## Superoxide dismutase [Mn] (sodA) in Pseudomonas aeruginosa

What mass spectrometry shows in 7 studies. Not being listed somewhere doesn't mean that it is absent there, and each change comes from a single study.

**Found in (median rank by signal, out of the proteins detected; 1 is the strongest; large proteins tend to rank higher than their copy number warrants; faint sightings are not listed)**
• cultured cells — #1300 of 3300 (7 studies, 330 to 2300)
• cultured cells (Pseudomonas aeruginosa with Pseudomonas phage phiKZ) — #1900 of 3300 (1 study)

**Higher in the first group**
• Pseudomonas aeruginosa clinical isolate LESB58 grown in cation-adjusted Mueller-Hinton broth | hydrogen peroxide (2 h) vs untreated 2 h control | 7.6-fold (n=4)
• Pseudomonas aeruginosa clinical isolate LESlike1 grown in cation-adjusted Mueller-Hinton broth | hydrogen peroxide (2 h) vs untreated 2 h control | 5-fold (n=4)

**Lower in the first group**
• Pseudomonas aeruginosa clinical isolate LESB58 grown in cation-adjusted Mueller-Hinton broth | aztreonam (4 h) vs untreated 4 h control | 5.1-fold (n=4)
• Pseudomonas aeruginosa clinical isolate LESB58 grown in cation-adjusted Mueller-Hinton broth | piperacillin (4 h) vs untreated 4 h control | 3.3-fold (n=4)